Danio rerio NIMA (Never in mitosis gene a)-related kinase 7 (nek7) [Q6DEH7]

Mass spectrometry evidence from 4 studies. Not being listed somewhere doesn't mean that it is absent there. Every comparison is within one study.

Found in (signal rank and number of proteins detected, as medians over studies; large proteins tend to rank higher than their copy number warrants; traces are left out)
larval trunk  no. 540 of 5700 (1 study)
PAC2 cells  no. 2700 of 6400 (1 study)
atrium  no. 2800 of 5300 (1 study)
ventricle  no. 2800 of 5000 (1 study)

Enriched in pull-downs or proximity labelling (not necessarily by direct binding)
AHA-labeled (4 mM, 48 h) vs unlabeled control, in BONCAT (DBCO-agarose click) pull-downs from whole zebrafish larvae: 3.3× (n=3)